**LOC100282385 (Ubiquitin carboxyl-terminal hydrolase), Zea mays**

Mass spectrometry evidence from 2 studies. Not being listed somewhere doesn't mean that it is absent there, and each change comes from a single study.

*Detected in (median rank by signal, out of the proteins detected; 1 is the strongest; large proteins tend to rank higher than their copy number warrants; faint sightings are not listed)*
* root | no. 860 of 5200 (1 study)
* leaf | no. 990 of 1500 (1 study)

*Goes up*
* leaves of popcorn maize seedlings of the osmotic-sensitive inbred line 1877-3; PEG osmotic stress vs control in sensitive line: 1.7-fold (n=3)